Title: Bacillus subtilis L-Ala-D/L-Glu epimerase (ykfB) [O34508]

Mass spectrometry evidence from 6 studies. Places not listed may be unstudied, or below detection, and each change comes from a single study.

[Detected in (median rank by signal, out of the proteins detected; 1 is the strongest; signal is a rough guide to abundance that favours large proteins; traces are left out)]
spores	#560 of 1500 (2 studies, 500 to 610)
spores and germinating cells	#600 of 1500 (1 study)
cultured cells	#710 of 1400 (2 studies, 260 to 1200)
pellicle biofilm	#1600 of 2500 (1 study)

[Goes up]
20 h vs 8 h of biofilm growth, in pellicle biofilm of Bacillus subtilis NCIB 3610: 3.2x (n=3)
32 h vs 8 h of biofilm growth, in pellicle biofilm of Bacillus subtilis NCIB 3610: 5.1x (n=3)